Title: Smg5 – Nonsense-mediated mRNA decay factor in Rattus norvegicus [E9PU03]

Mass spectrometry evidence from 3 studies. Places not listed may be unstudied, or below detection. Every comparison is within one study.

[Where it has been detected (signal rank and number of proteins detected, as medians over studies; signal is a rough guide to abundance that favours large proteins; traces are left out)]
  frontal cortex  #4200 of 6700 (1 study)
  INS-1E cells  #6100 of 10000 (1 study)

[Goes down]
  membrane-enriched fraction of rat L6 myoblast cell line differentiated into myotubes | 7-day myotubes vs undifferentiated myoblasts | 1.3× (n=3)